Title: Vesicular glutamate transporter 2 (SLC17A6), Homo sapiens

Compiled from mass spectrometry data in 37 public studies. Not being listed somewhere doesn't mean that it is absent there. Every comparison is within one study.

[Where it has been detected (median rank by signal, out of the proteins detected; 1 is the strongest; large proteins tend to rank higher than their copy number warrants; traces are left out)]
  hippocampal graft (Homo sapiens with Mus musculus)	#900 of 7600 (1 study)
  iPSC-derived cortical neurons	#760 of 4600 (1 study)
  occipital cortex	#870 of 3800 (1 study)
  brain	#1000 of 4300 (2 studies, 480 to 1600)
  temporal lobe	#1000 of 3800 (1 study)
  temporal cortex	#1500 of 4800 (2 studies, 1200 to 1800)
  induced neurons	#1700 of 6100 (3 studies, 1500 to 2900)
  perirhinal cortex	#1700 of 4900 (1 study)
  cerebellum	#1500 of 3800 (2 studies, 1200 to 1800)
  pluripotent stem cell-derived neurons	#1600 of 4100 (1 study)
  parietal cortex	#1600 of 3700 (1 study)
  olfactory bulb	#1600 of 3300 (1 study)
  entorhinal cortex	#2000 of 4800 (1 study)
  midbrain organoids	#2600 of 6300 (1 study)
  brainstem	#2100 of 4000 (1 study)
  CA1 region of hippocampus	#2400 of 5300 (1 study)
  iPSC-derived neurons	#2900 of 6800 (4 studies, 1100 to 4600)
  cerebral cortex	#2700 of 5600 (3 studies, 2500 to 3000)
  cerebral organoids	#2900 of 6100 (3 studies, 930 to 3200)
  frontal cortex	#2800 of 5300 (2 studies, 1800 to 3700)
  COR-L24 cells	#3500 of 8500 (1 study)
  prefrontal cortex	#3600 of 8500 (1 study)
  hippocampus	#2800 of 4700 (2 studies, 2300 to 3300)
  pancreatic islets	#3400 of 6900 (1 study)
  iPSC-derived midbrain dopaminergic neurons	#3400 of 6800 (2 studies, 2200 to 4700)
  white matter	#3400 of 6900 (1 study)
  Merkel cell carcinoma xenograft tumor (Homo sapiens with Mus musculus)	#4700 of 11000 (1 study)
  iPSC-derived neuronal cells	#5100 of 7600 (1 study)
  iPSC-derived neural cells	#5700 of 8300 (1 study)

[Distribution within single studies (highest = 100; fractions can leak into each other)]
  COR-L24 cells 100

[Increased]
  human cerebral organoids derived from stem cells; day 43 vs day 0 of differentiation: 2.4-fold (n=4)
  human cerebral organoids derived from stem cells; day 70 vs day 0 of differentiation: 2.7-fold (n=4)
  human cerebral organoids derived from stem cells; day 120 vs day 0 of differentiation: 2.5-fold (n=4)
  10-week cortical organoids differentiated from human induced pluripotent stem cells vs human induced pluripotent stem cells (UCLiOO017-A-1 line); cortical organoids (BrainPhys medium) vs undifferentiated iPSCs: quantified only in BrainPhys organoid (n=3)
  human iPSC-derived NGN2-induced glial-free excitatory neurons (igNeurons) differentiated from iPSCs; 9 days of differentiation vs undifferentiated iPSCs: quantified only in Day 9 (n=3)
  human iPSC-derived NGN2-induced glial-free excitatory neurons (igNeurons) differentiated from iPSCs; day 40 neurons vs undifferentiated iPSCs: quantified only in Day 40 (n=3)
  human iPSC-derived cells carrying doxycycline-inducible NGN2, cultured feeder-free; day 7 of neuronal induction vs undifferentiated iPSCs: quantified only in Day 7 neurons (n=3)
  human iPSC-derived cells carrying doxycycline-inducible NGN2, cultured feeder-free; day 14 of neuronal induction vs undifferentiated iPSCs: quantified only in Day 14 neurons (n=3)
  human LUHMES cells differentiated towards neurons in culture; day 15 of differentiation vs day 0, wild type: quantified only in WT day 15 (n=3)

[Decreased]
  neurons differentiated from human pluripotent stem cells; fragile X syndrome vs control: 2.9-fold (n=4)

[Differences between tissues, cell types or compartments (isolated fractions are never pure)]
  Homo sapiens; islets vs exocrine tissue, non-pregnant: quantified only in islet control (n=6)